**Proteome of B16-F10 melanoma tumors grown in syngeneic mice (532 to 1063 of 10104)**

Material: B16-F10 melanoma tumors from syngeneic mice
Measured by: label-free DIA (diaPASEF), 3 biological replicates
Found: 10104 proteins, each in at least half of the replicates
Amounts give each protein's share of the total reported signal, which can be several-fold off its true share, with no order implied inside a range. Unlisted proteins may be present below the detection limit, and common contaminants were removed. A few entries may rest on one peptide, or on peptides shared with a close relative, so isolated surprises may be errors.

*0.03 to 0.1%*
Acaa1a (3-ketoacyl-CoA thiolase A, peroxisomal); Actr2 (Actin-related protein 2); Alg5 (Dolichyl-phosphate beta-glucosyltransferase); Anxa11 (Annexin A11); Apoo (MICOS complex subunit Mic26); Arl8b (ADP-ribosylation factor-like protein 8B); Atp6v0a1 (V-type proton ATPase 116 kDa subunit a 1); Bri3bp (BRI3-binding protein); Ca14 (Carbonic anhydrase 14); Calm1/Calm2/Calm3 (Calmodulin-1); Capza2 (F-actin-capping protein subunit alpha-2); Cct5 (T-complex protein 1 subunit epsilon); Copb1 (Coatomer subunit beta); Crmp1 (Dihydropyrimidinase-related protein 1); Decr1 (2,4-dienoyl-CoA reductase [(3E)-enoyl-CoA-producing], mitochondrial); Derl1 (Derlin-1); Dnajc3 (DnaJ homolog subfamily C member 3); Dpm1 (Dolichol-phosphate mannosyltransferase subunit 1).
Dync1h1 (Cytoplasmic dynein 1 heavy chain 1); Ebp (3-beta-hydroxysteroid-Delta(8),Delta(7)-isomerase); Eif4a3 (Eukaryotic initiation factor 4A-III); Elavl2 (ELAV-like protein 2); Elob (Elongin-B); Eogt (EGF domain-specific O-linked N-acetylglucosamine transferase); Epb41 (Protein 4.1); Epb41l2 (Band 4.1-like protein 2); Eral1 (GTPase Era, mitochondrial); Gars1 (Glycine--tRNA ligase); Gtf2i (General transcription factor II-I); Hgsnat (Heparan-alpha-glucosaminide N-acetyltransferase); Hibadh (3-hydroxyisobutyrate dehydrogenase, mitochondrial); Hk2 (Hexokinase-2); Hnrnpul2 (Heterogeneous nuclear ribonucleoprotein U-like protein 2); Hpx (Hemopexin); Igf2r (Cation-independent mannose-6-phosphate receptor); Khdrbs1 (KH domain-containing, RNA-binding, signal transduction-associated protein 1).
Lamc1 (Laminin subunit gamma-1); Lamtor1 (Ragulator complex protein LAMTOR1); Lman1 (Protein ERGIC-53); Man2a1 (Alpha-mannosidase 2); Mpdu1 (Mannose-P-dolichol utilization defect 1 protein); Mtch2 (Mitochondrial carrier homolog 2); Myo5a (Unconventional myosin-Va); Nap1l4 (Nucleosome assembly protein 1-like 4); Nedd4 (E3 ubiquitin-protein ligase NEDD4); Nop2 (28S rRNA (cytosine-C(5))-methyltransferase); Nop58 (Nucleolar protein 58); Npc2 (NPC intracellular cholesterol transporter 2); Nsf (Vesicle-fusing ATPase); Nup93 (Nuclear pore complex protein Nup93); P4ha1 (Prolyl 4-hydroxylase subunit alpha-1); Pcna (Proliferating cell nuclear antigen); Pdhb (Pyruvate dehydrogenase E1 component subunit beta, mitochondrial); Plec (Plectin).
Ppp2cb (Serine/threonine-protein phosphatase 2A catalytic subunit beta isoform); Psma7 (Proteasome subunit alpha type-7); Pzp (Pregnancy zone protein); Rab14 (Ras-related protein Rab-14); Rab1b (Ras-related protein Rab-1B); Rcc2 (Protein RCC2); Rhog (Rho-related GTP-binding protein RhoG); Rpl35 (Large ribosomal subunit protein uL29); Rtn3 (Reticulon-3); Ryr1 (Ryanodine receptor 1); Sec61a2 (Protein transport protein Sec61 subunit alpha isoform 2); Sec62 (Translocation protein SEC62); Sfxn1 (Sideroflexin-1); Snrpa (U1 small nuclear ribonucleoprotein A); Snrpa1 (U2 small nuclear ribonucleoprotein A'); Sptan1 (Spectrin alpha chain, non-erythrocytic 1); Srsf10 (Serine/arginine-rich splicing factor 10); Ssr3 (Translocon-associated protein subunit gamma).
Tdrkh (Tudor and KH domain-containing protein); Tent4b (Terminal nucleotidyltransferase 4B); Timm10 (Mitochondrial import inner membrane translocase subunit Tim10); Timm50 (Mitochondrial import inner membrane translocase subunit TIM50); Tmed2 (Transmembrane emp24 domain-containing protein 2); Tmem43 (Transmembrane protein 43); Tomm20 (Mitochondrial import receptor subunit TOM20 homolog); Trap1 (Heat shock protein 75 kDa, mitochondrial); Tubb1 (Tubulin beta-1 chain); Uba1 (Ubiquitin-like modifier-activating enzyme 1); Ube2n (Ubiquitin-conjugating enzyme E2 N); Ywhag (14-3-3 protein gamma); Ywhah (14-3-3 protein eta).

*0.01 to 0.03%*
Aaas (Aladin); Aars1 (Alanine--tRNA ligase, cytoplasmic); Abcb7 (Iron-sulfur clusters transporter ABCB7, mitochondrial); Abcb8 (Mitochondrial potassium channel ATP-binding subunit); Abcf1 (ATP-binding cassette sub-family F member 1); Acad9 (Complex I assembly factor ACAD9, mitochondrial); Acadm (Medium-chain specific acyl-CoA dehydrogenase, mitochondrial); Acbd3 (Golgi resident protein GCP60); Acin1 (Apoptotic chromatin condensation inducer in the nucleus); Acly (ATP-citrate synthase); Acot1 (Acyl-coenzyme A thioesterase 1).
Acox1 (Peroxisomal acyl-coenzyme A oxidase 1); Acsf2 (Medium-chain acyl-CoA ligase ACSF2, mitochondrial); Actr5 (Actin-related protein 5); Adpgk (ADP-dependent glucokinase); Afg3l2 (Mitochondrial inner membrane m-AAA protease component AFG3L2); Ag2 (Uncharacterized protein C11orf96 homolog); Agk (Acylglycerol kinase, mitochondrial); Agps (Alkyldihydroxyacetonephosphate synthase, peroxisomal); Ahcy (Adenosylhomocysteinase); Ahsa1 (Activator of 90 kDa heat shock protein ATPase homolog 1); Aifm1 (Apoptosis-inducing factor 1, mitochondrial).
Ak3 (GTP:AMP phosphotransferase AK3, mitochondrial); Akr1b1 (Aldo-keto reductase family 1 member B1); Aldh1l2 (Mitochondrial 10-formyltetrahydrofolate dehydrogenase); Aldh9a1 (4-trimethylaminobutyraldehyde dehydrogenase); Alyref (THO complex subunit 4); Ap1b1 (AP-1 complex subunit beta-1); Ap2a1 (AP-2 complex subunit alpha-1); Api5 (Apoptosis inhibitor 5); Apmap (Adipocyte plasma membrane-associated protein); Apoa2 (Apolipoprotein A-II); Apoe (Apolipoprotein E).
Aqp1 (Aquaporin-1); Arcn1 (Coatomer subunit delta); Arhgdib (Rho GDP-dissociation inhibitor 2); Arl1 (ADP-ribosylation factor-like protein 1); Arl6ip5 (PRA1 family protein 3); Arl8a (ADP-ribosylation factor-like protein 8A); Arpc2 (Actin-related protein 2/3 complex subunit 2); Asph (Aspartyl/asparaginyl beta-hydroxylase); Atad1 (Outer mitochondrial transmembrane helix translocase); Atad3a (ATPase family AAA domain-containing protein 3A); Atic (Bifunctional purine biosynthesis protein ATIC).
Atp12a (Potassium-transporting ATPase alpha chain 2); Atp6v1f (V-type proton ATPase subunit F); Atp6v1h (V-type proton ATPase subunit H); Atpaf1 (ATP synthase mitochondrial F1 complex assembly factor 1); Bak1 (Bcl-2 homologous antagonist/killer); Banf1 (Barrier-to-autointegration factor); Bclaf1 (Bcl-2-associated transcription factor 1); Bpnt2 (Golgi-resident adenosine 3',5'-bisphosphate 3'-phosphatase); Bub3 (Mitotic checkpoint protein BUB3); C3 (Complement C3); Ca1 (Carbonic anhydrase 1).
Ca9 (Carbonic anhydrase 9); Cad (Multifunctional protein CAD); Cadm1 (Cell adhesion molecule 1); Capg (Macrophage-capping protein); Caprin1 (Caprin-1); Capza1 (F-actin-capping protein subunit alpha-1); Capzb (F-actin-capping protein subunit beta); Cbx3 (Chromobox protein homolog 3); Ccdc47 (PAT complex subunit CCDC47); Cd63 (CD63 antigen); Cdipt (CDP-diacylglycerol--inositol 3-phosphatidyltransferase).
Cdk2 (Cyclin-dependent kinase 2); Cers2 (Ceramide synthase 2); Ces1d (Carboxylesterase 1D); Chchd6 (MICOS complex subunit Mic25); Chmp4b (Charged multivesicular body protein 4b); Cisd1 (CDGSH iron-sulfur domain-containing protein 1); Cisd2 (CDGSH iron-sulfur domain-containing protein 2); Ckap4 (Cytoskeleton-associated protein 4); Cldn10 (Claudin-10); Clptm1 (Putative lipid scramblase CLPTM1); Cnbp (CCHC-type zinc finger nucleic acid binding protein).
Cnpy2 (Protein canopy homolog 2); Coa3 (Cytochrome c oxidase assembly factor 3 homolog, mitochondrial); Col4a1 (Collagen alpha-1(IV) chain); Col6a1 (Collagen alpha-1(VI) chain); Col6a2 (Collagen alpha-2(VI) chain); Colgalt1 (Procollagen galactosyltransferase 1); Comtd1 (Catechol O-methyltransferase domain-containing protein 1); Copb2 (Coatomer subunit beta'); Copz1 (Coatomer subunit zeta-1); Cox6a1 (Cytochrome c oxidase subunit 6A1, mitochondrial); Cox6c (Cytochrome c oxidase subunit 6C).
Cox7b (Cytochrome c oxidase subunit 7B, mitochondrial); Csnk2a1 (Casein kinase II subunit alpha); Csnk2b (Casein kinase II subunit beta); Csrp1 (Cysteine and glycine-rich protein 1); Ctbp1 (C-terminal-binding protein 1); Ctnnd1 (Catenin delta-1); Ctsz (Cathepsin Z); Cycs (Cytochrome c, somatic); Cyp20a1 (Cytochrome P450 20A1); Cystm1 (Cysteine-rich and transmembrane domain-containing protein 1); Dbi (Acyl-CoA-binding protein).
Dcakd (Dephospho-CoA kinase domain-containing protein); Ddb1 (DNA damage-binding protein 1); Ddx24 (ATP-dependent RNA helicase DDX24); Ddx27 (Probable ATP-dependent RNA helicase DDX27); Ddx6 (Probable ATP-dependent RNA helicase DDX6); Dhrs7b (Dehydrogenase/reductase SDR family member 7B); Dnaja1 (DnaJ homolog subfamily A member 1); Dpy30 (Protein dpy-30 homolog); Dpysl2 (Dihydropyrimidinase-related protein 2); Ehd3 (EH domain-containing protein 3); Eif2s1 (Eukaryotic translation initiation factor 2 subunit 1).
Eif2s3y (Eukaryotic translation initiation factor 2 subunit 3, Y-linked); Eif3a (Eukaryotic translation initiation factor 3 subunit A); Eif3b (Eukaryotic translation initiation factor 3 subunit B); Eif3c (Eukaryotic translation initiation factor 3 subunit C); Eif3e (Eukaryotic translation initiation factor 3 subunit E); Eif3f (Eukaryotic translation initiation factor 3 subunit F); Eif4g1 (Eukaryotic translation initiation factor 4 gamma 1); Eif4h (Eukaryotic translation initiation factor 4H); Eif6 (Eukaryotic translation initiation factor 6); Elapor1 (Endosome/lysosome-associated apoptosis and autophagy regulator 1); Eloc (Elongin-C).
Emc1 (ER membrane protein complex subunit 1); Emc2 (ER membrane protein complex subunit 2); Emc3 (ER membrane protein complex subunit 3); Emc4 (ER membrane protein complex subunit 4); Emc6 (ER membrane protein complex subunit 6); Emc7 (Endoplasmic reticulum membrane protein complex subunit 7); Epb42 (Protein 4.2); Eprs1 (Bifunctional glutamate/proline--tRNA ligase); Eps8 (Epidermal growth factor receptor kinase substrate 8); Erg28 (Ergosterol biosynthetic protein 28 homolog); Ergic1 (Endoplasmic reticulum-Golgi intermediate compartment protein 1).
Erp44 (Endoplasmic reticulum resident protein 44); Esd (S-formylglutathione hydrolase); Etf1 (Eukaryotic peptide chain release factor subunit 1); Etfdh (Electron transfer flavoprotein-ubiquinone oxidoreductase, mitochondrial); Fabp5 (Fatty acid-binding protein 5); Faf2 (FAS-associated factor 2); FAM120A (Constitutive coactivator of PPAR-gamma-like protein 1); Fam3c (Protein FAM3C); Fbln5 (Fibulin-5); Fbn1 (Fibrillin-1); Fbxl22 (F-box and leucine-rich protein 22).
Fdps (Farnesyl pyrophosphate synthase); Fdxr (NADPH:adrenodoxin oxidoreductase, mitochondrial); Fgg (Fibrinogen gamma chain); Fkbp10 (Peptidyl-prolyl cis-trans isomerase FKBP10); Fkbp11 (Peptidyl-prolyl cis-trans isomerase FKBP11); Fkbp1a (Peptidyl-prolyl cis-trans isomerase FKBP1A); Fkbp2 (Peptidyl-prolyl cis-trans isomerase FKBP2); Fkbp3 (Peptidyl-prolyl cis-trans isomerase FKBP3); Fth1 (Ferritin heavy chain); Fubp1 (Far upstream element-binding protein 1); Fundc2 (FUN14 domain-containing protein 2).
Fxr1 (RNA-binding protein FXR1); Fxr2 (RNA-binding protein FXR2); G3bp1 (Ras GTPase-activating protein-binding protein 1); Galk1 (Galactokinase); Gar1 (H/ACA ribonucleoprotein complex subunit 1); Gc (Vitamin D-binding protein); Gcn1 (Stalled ribosome sensor GCN1); Gdi2 (Rab GDP dissociation inhibitor beta); Gfm1 (Elongation factor G, mitochondrial); Glb1 (Beta-galactosidase); Glg1 (Golgi apparatus protein 1).
Glrx3 (Glutaredoxin-3); Glud1 (Glutamate dehydrogenase 1, mitochondrial); Gmps (GMP synthase [glutamine-hydrolyzing]); Gna11 (Guanine nucleotide-binding protein subunit alpha-11); Gnai3 (Guanine nucleotide-binding protein G(i) subunit alpha-3); Got1 (Aspartate aminotransferase, cytoplasmic); Gpnmb (Transmembrane glycoprotein NMB); Grpel1 (GrpE protein homolog 1, mitochondrial); Gusb (Beta-glucuronidase); H1-0 (Histone H1.0); H2-D1 (H-2 class I histocompatibility antigen, D-D alpha chain).
H2ac21 (Histone H2A type 2-B); Hbb-y (Hemoglobin subunit epsilon-Y2); Hdac1 (Histone deacetylase 1); Hdlbp (Vigilin); Higd1a (HIG1 domain family member 1A, mitochondrial); Hmox2 (Heme oxygenase 2); Hsd17b10 (3-hydroxyacyl-CoA dehydrogenase type-2); Hspg2 (Basement membrane-specific heparan sulfate proteoglycan core protein); Hsph1 (Heat shock protein 105 kDa); Htra2 (Serine protease HTRA2, mitochondrial); Iars1 (Isoleucine--tRNA ligase, cytoplasmic).
Iars2 (Isoleucine--tRNA ligase, mitochondrial); Idh1 (Isocitrate dehydrogenase [NADP] cytoplasmic); Idh3g (Isocitrate dehydrogenase [NAD] subunit gamma 1, mitochondrial); Ier3ip1 (Immediate early response 3-interacting protein 1); Igsf8 (Immunoglobulin superfamily member 8); Ilf3 (Interleukin enhancer-binding factor 3); Ina (Alpha-internexin); Ipo5 (Importin-5); Ipo7 (Importin-7); Iqgap1 (Ras GTPase-activating-like protein IQGAP1); Itga5 (Integrin alpha-5).
Itgav (Integrin alpha-V); Jagn1 (Protein jagunal homolog 1); Kars1 (Lysine--tRNA ligase); Kif21a (Kinesin-like protein KIF21A); Kpna2 (Importin subunit alpha-1); Krt19 (Keratin, type I cytoskeletal 19); Lactb (Serine beta-lactamase-like protein LACTB, mitochondrial); Lamp2 (Lysosome-associated membrane glycoprotein 2); Lamtor3 (Ragulator complex protein LAMTOR3); Lamtor4 (Ragulator complex protein LAMTOR4); Lclat1 (Lysocardiolipin acyltransferase 1).
Letm1 (Mitochondrial proton/calcium exchanger protein); Lgals3bp (Galectin-3-binding protein); Lmf1 (Lipase maturation factor 1); Lnpep (Leucyl-cystinyl aminopeptidase); Lpcat2 (Lysophosphatidylcholine acyltransferase 2); Lpcat3 (Lysophospholipid acyltransferase 5); Lsm3 (U6 snRNA-associated Sm-like protein LSm3); Lss (Lanosterol synthase); Lta4h (Leukotriene A-4 hydrolase); Luc7l2 (Putative RNA-binding protein Luc7-like 2); M6pr (Cation-dependent mannose-6-phosphate receptor).
Macroh2a1 (Core histone macro-H2A.1); Magoh/Magohb (Protein mago nashi homolog); Magt1 (Dolichyl-diphosphooligosaccharide--protein glycosyltransferase subunit MAGT1); Marcks (Myristoylated alanine-rich C-kinase substrate); Mcm2 (DNA replication licensing factor MCM2); Mcm3 (DNA replication licensing factor MCM3); Mcm4 (DNA replication licensing factor MCM4); Mcm5 (DNA replication licensing factor MCM5); Mcm6 (DNA replication licensing factor MCM6); Mcm7 (DNA replication licensing factor MCM7); Met (Hepatocyte growth factor receptor).
Mfsd5 (Molybdate-anion transporter); Mgll (Monoglyceride lipase); Mrpl21 (Large ribosomal subunit protein bL21m); Msn (Moesin); Mtap (S-methyl-5'-thioadenosine phosphorylase); Mtarc2 (Mitochondrial amidoxime reducing component 2); Mtatp8 (ATP synthase F(0) complex subunit 8); Mthfd1 (C-1-tetrahydrofolate synthase, cytoplasmic); Mtnd1 (NADH-ubiquinone oxidoreductase chain 1); Mug1 (Murinoglobulin-1); Myl6b (Myosin light chain 6B).
Myo5b (Unconventional myosin-Vb); Myo6 (Unconventional myosin-VI); Myo7a (Unconventional myosin-VIIa); Nars1 (Asparagine--tRNA ligase, cytoplasmic); Naxe (NAD(P)H-hydrate epimerase); Ncln (BOS complex subunit NCLN); Ndufa7 (NADH dehydrogenase [ubiquinone] 1 alpha subcomplex subunit 7); Ndufab1 (Acyl carrier protein, mitochondrial); Ndufaf2 (NADH dehydrogenase [ubiquinone] 1 alpha subcomplex assembly factor 2); Ndufb11 (NADH dehydrogenase [ubiquinone] 1 beta subcomplex subunit 11, mitochondrial); Ndufb3 (NADH dehydrogenase [ubiquinone] 1 beta subcomplex subunit 3).
Ndufb4 (NADH dehydrogenase [ubiquinone] 1 beta subcomplex subunit 4); Ndufb6 (NADH dehydrogenase [ubiquinone] 1 beta subcomplex subunit 6); Ndufb8 (NADH dehydrogenase [ubiquinone] 1 beta subcomplex subunit 8, mitochondrial); Ndufb9 (NADH dehydrogenase [ubiquinone] 1 beta subcomplex subunit 9); Ndufs4 (NADH dehydrogenase [ubiquinone] iron-sulfur protein 4, mitochondrial); Ndufs7 (NADH dehydrogenase [ubiquinone] iron-sulfur protein 7, mitochondrial); Nedd4l (E3 ubiquitin-protein ligase NEDD4-like); Nfu1 (NFU1 iron-sulfur cluster scaffold homolog, mitochondrial); Nifk (MKI67 FHA domain-interacting nucleolar phosphoprotein); Nipsnap2 (Protein NipSnap homolog 2); Noc3l (Nucleolar complex protein 3 homolog).
Nolc1 (Nucleolar and coiled-body phosphoprotein 1); Nras (GTPase NRas); Ntmt1 (N-terminal Xaa-Pro-Lys N-methyltransferase 1); Nudc (Nuclear migration protein nudC); Nudt16l1 (Tudor-interacting repair regulator protein); Nup210 (Nuclear pore membrane glycoprotein 210); Ociad1 (OCIA domain-containing protein 1); Pafah1b2 (Platelet-activating factor acetylhydrolase IB subunit alpha2); Paics (Bifunctional phosphoribosylaminoimidazole carboxylase/phosphoribosylaminoimidazole succinocarboxamide synthetase); Park7 (Parkinson disease protein 7 homolog); Pccb (Propionyl-CoA carboxylase beta chain, mitochondrial).
Pck2 (Phosphoenolpyruvate carboxykinase [GTP], mitochondrial); Pcyox1 (Prenylcysteine oxidase 1); Pdcd6ip (Programmed cell death 6-interacting protein); Pde9a (High affinity cGMP-specific 3',5'-cyclic phosphodiesterase 9A); Pdhx (Pyruvate dehydrogenase protein X component, mitochondrial); Pfkp (ATP-dependent 6-phosphofructokinase, platelet type); Pgd (6-phosphogluconate dehydrogenase, decarboxylating); Phlpp2 (PH domain leucine-rich repeat-containing protein phosphatase 2); Pi4ka (Phosphatidylinositol 4-kinase alpha); Pias4 (E3 SUMO-protein ligase PIAS4); Pigk (GPI-anchor transamidase).
Pip4p2 (Type 2 phosphatidylinositol 4,5-bisphosphate 4-phosphatase); Pitrm1 (Presequence protease, mitochondrial); Plgrkt (Plasminogen receptor (KT)); Plod1 (Procollagen-lysine,2-oxoglutarate 5-dioxygenase 1); Plod2 (Procollagen-lysine,2-oxoglutarate 5-dioxygenase 2); Pmpca (Mitochondrial-processing peptidase subunit alpha); Pmpcb (Mitochondrial-processing peptidase subunit beta); Pnn (Pinin); Pon3 (Serum paraoxonase/lactonase 3); Postn (Periostin); Ppic (Peptidyl-prolyl cis-trans isomerase C).
Ppid (Peptidyl-prolyl cis-trans isomerase D); Ppp2r1a (Serine/threonine-protein phosphatase 2A 65 kDa regulatory subunit A alpha isoform); Praf2 (PRA1 family protein 2); Prdx6 (Peroxiredoxin-6); Prmt1 (Protein arginine N-methyltransferase 1); Prpf19 (Pre-mRNA-processing factor 19); Prxl2a (Peroxiredoxin-like 2A); Psap (Prosaposin); Psma1 (Proteasome subunit alpha type-1); Psma4 (Proteasome subunit alpha type-4); Psma6 (Proteasome subunit alpha type-6).
Psmb4 (Proteasome subunit beta type-4); Psmb6 (Proteasome subunit beta type-6); Psmc1 (26S proteasome regulatory subunit 4); Psmc2 (26S proteasome regulatory subunit 7); Psmc3 (26S proteasome regulatory subunit 6A); Psmc4 (26S proteasome regulatory subunit 6B); Psmc6 (26S proteasome regulatory subunit 10B); Psmd11 (26S proteasome non-ATPase regulatory subunit 11); Psmd12 (26S proteasome non-ATPase regulatory subunit 12); Psmd13 (26S proteasome non-ATPase regulatory subunit 13); Psmd6 (26S proteasome non-ATPase regulatory subunit 6).
Psmd7 (26S proteasome non-ATPase regulatory subunit 7); Psme1 (Proteasome activator complex subunit 1); Ptcd3 (Small ribosomal subunit protein mS39); Ptprd (Receptor-type tyrosine-protein phosphatase delta); Ptrh2 (Peptidyl-tRNA hydrolase 2, mitochondrial); Puf60 (Poly(U)-binding-splicing factor PUF60); Q3UE31 (Uncharacterized protein KIAA0930 homolog); Qars1 (Glutamine--tRNA ligase); Rab10 (Ras-related protein Rab-10); Rab21 (Ras-related protein Rab-21); Rab32 (Ras-related protein Rab-32).
Rab38 (Ras-related protein Rab-38); Radil (Ras-associating and dilute domain-containing protein); Ranbp1 (Ran-specific GTPase-activating protein); Rangap1 (Ran GTPase-activating protein 1); Rap1b (Ras-related protein Rap-1b); Rap2a (Ras-related protein Rap-2a); Rap2b (Ras-related protein Rap-2b); Rbm14 (RNA-binding protein 14); Rbm39 (RNA-binding protein 39); Rdh11 (Retinol dehydrogenase 11); Rer1 (Protein RER1).
Rhoa (Transforming protein RhoA); Rpl21 (Large ribosomal subunit protein eL21); Rpl29 (Large ribosomal subunit protein eL29); Rpl37a (Large ribosomal subunit protein eL43); Rpl9 (Large ribosomal subunit protein uL6); Rps17 (Small ribosomal subunit protein eS17); Rps24 (Small ribosomal subunit protein eS24); Rrbp1 (Ribosome-binding protein 1); Rrs1 (Ribosome biogenesis regulatory protein homolog); S100a10 (Protein S100-A10); Safb (Scaffold attachment factor B1).
Safb2 (Scaffold attachment factor B2); Sarnp (SAP domain-containing ribonucleoprotein); Sars1 (Serine--tRNA ligase, cytoplasmic); Scamp3 (Secretory carrier-associated membrane protein 3); Scfd1 (Sec1 family domain-containing protein 1); Scp2 (Sterol carrier protein 2); Scpep1 (Retinoid-inducible serine carboxypeptidase); Sdcbp (Syntenin-1); Sdf2l1 (Stromal cell-derived factor 2-like protein 1); Sdhc (Succinate dehydrogenase cytochrome b560 subunit, mitochondrial); Sdhd (Succinate dehydrogenase [ubiquinone] cytochrome b small subunit, mitochondrial).
Sec13 (Protein SEC13 homolog); Selenoi (Ethanolaminephosphotransferase 1); Selenot (Thioredoxin reductase-like selenoprotein T); Septin7 (Septin-7); Septin9 (Septin-9); Serbp1 (SERPINE1 mRNA-binding protein 1); Serpina3k (Serine protease inhibitor A3K); Serpinc1 (Antithrombin-III); Sf3a3 (Splicing factor 3A subunit 3); Sf3b6 (Splicing factor 3B subunit 6); Sfxn2 (Sideroflexin-2).
Sfxn3 (Sideroflexin-3); Skp1 (S-phase kinase-associated protein 1); Slc12a7 (Solute carrier family 12 member 7); Slc16a3 (Monocarboxylate transporter 4); Slc1a5 (Neutral amino acid transporter B(0)); Slc25a12 (Electrogenic aspartate/glutamate antiporter SLC25A12, mitochondrial); Slc30a7 (Zinc transporter 7); Slc35b2 (Adenosine 3'-phospho 5'-phosphosulfate transporter 1); Smarca1 (SWI/SNF-related matrix-associated actin-dependent regulator of chromatin subfamily A member 1); Smarca5 (SWI/SNF-related matrix-associated actin-dependent regulator of chromatin subfamily A member 5); Snrnp200 (U5 small nuclear ribonucleoprotein 200 kDa helicase).
Snrpd1 (Small nuclear ribonucleoprotein Sm D1); Sod1 (Superoxide dismutase [Cu-Zn]); Sod2 (Superoxide dismutase [Mn], mitochondrial); Spcs1 (Signal peptidase complex subunit 1); Spg21 (Maspardin); Sptbn1 (Spectrin beta chain, non-erythrocytic 1); Sptlc1 (Serine palmitoyltransferase 1); Sptlc2 (Serine palmitoyltransferase 2); Srm (Spermidine synthase); Srrt (Serrate RNA effector molecule homolog); Srsf5 (Serine/arginine-rich splicing factor 5).
Srsf9 (Serine/arginine-rich splicing factor 9); St13 (Hsc70-interacting protein); Stim1 (Stromal interaction molecule 1); Sting1 (Stimulator of interferon genes protein); Stoml3 (Stomatin-like protein 3); Strap (Serine-threonine kinase receptor-associated protein); Stt3b (Dolichyl-diphosphooligosaccharide--protein glycosyltransferase subunit STT3B); Stx12 (Syntaxin-12); Sub1 (Activated RNA polymerase II transcriptional coactivator p15); Sucla2 (Succinate--CoA ligase [ADP-forming] subunit beta, mitochondrial); Syngr2 (Synaptogyrin-2).
Sypl1 (Synaptophysin-like protein 1); Syt5 (Synaptotagmin-5); Tecpr1 (Tectonin beta-propeller repeat-containing protein 1); Tex264 (Testis-expressed protein 264 homolog); Tinagl1 (Tubulointerstitial nephritis antigen-like); Tkt (Transketolase); Tktl1 (Transketolase-like protein 1); Tln1 (Talin-1); Tmed4 (Transmembrane emp24 domain-containing protein 4); Tmed5 (Transmembrane emp24 domain-containing protein 5); Tmem106b (Transmembrane protein 106B).
Tmem126a (Transmembrane protein 126A); Tmem14c (Transmembrane protein 14C); Tmem214 (Transmembrane protein 214); Tmem87a (Transmembrane protein 87A); Tmx2 (Thioredoxin-related transmembrane protein 2); Tmx3 (Protein disulfide-isomerase TMX3); Tnpo1 (Transportin-1); Tomm40 (Mitochondrial import receptor subunit TOM40 homolog); Top1 (DNA topoisomerase 1); Tor1aip1 (Torsin-1A-interacting protein 1); Tpm4 (Tropomyosin alpha-4 chain).
Tpr (Nucleoprotein TPR); Tpt1 (Translationally-controlled tumor protein); Tra2a (Transformer-2 protein homolog alpha); Tyr (Tyrosinase); U2af1 (Splicing factor U2AF 35 kDa subunit); U2surp (U2 snRNP-associated SURP motif-containing protein); Uap1l1 (UDP-N-acetylhexosamine pyrophosphorylase-like protein 1); Uqcrq (Cytochrome b-c1 complex subunit 8); Usp5 (Ubiquitin carboxyl-terminal hydrolase 5); Vamp3 (Vesicle-associated membrane protein 3); Vars1 (Valine--tRNA ligase).
Vkorc1 (Vitamin K epoxide reductase complex subunit 1); Vps35 (Vacuolar protein sorting-associated protein 35); Vta1 (Vacuolar protein sorting-associated protein VTA1 homolog); Vti1b (Vesicle transport through interaction with t-SNAREs homolog 1B); Vtn (Vitronectin); Wdr43 (WD repeat-containing protein 43); Yme1l1 (ATP-dependent zinc metalloprotease YME1L1).